== AP-1 accessory protein LAA1 (LAA1) in Saccharomyces cerevisiae ==

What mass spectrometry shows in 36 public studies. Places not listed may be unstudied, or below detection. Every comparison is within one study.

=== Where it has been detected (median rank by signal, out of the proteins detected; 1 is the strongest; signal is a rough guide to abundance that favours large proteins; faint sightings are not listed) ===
  cultured cells; rank 1800 of 3600 (34 studies, middle half 1400 to 2000)

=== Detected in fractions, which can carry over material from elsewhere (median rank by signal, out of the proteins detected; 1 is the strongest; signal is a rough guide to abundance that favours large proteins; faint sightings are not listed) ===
  cultured cells, chromatin; rank 1100 of 4600 (1 study)

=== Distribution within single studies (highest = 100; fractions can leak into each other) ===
  fractions of cultured cells: carbonate-washed membranes 100, ER membranes, Rtn1 immunoisolation 74, crude membranes 73, whole 47

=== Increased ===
  37 °C for 30 min then recovery at 25 °C vs 25 °C, in soluble fraction of Saccharomyces cerevisiae cultures: 4.3× (n=3)
  42 °C for 30 min then recovery at 25 °C vs 25 °C, in soluble fraction of Saccharomyces cerevisiae cultures: 3.9× (n=3)
  heat stress (39 C) vs unstressed, supernatant fraction, in high-speed sedimentation fractions of cross-linked lysate of Saccharomyces cerevisiae cells expressing Myc-tagged Tpk3: 1.6× (n=3)

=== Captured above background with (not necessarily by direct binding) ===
  Mcm4-GFP pull-down vs untagged control, both untreated, in GFP-trap pull-downs from Saccharomyces cerevisiae W303 cells: 3.8× (n=4)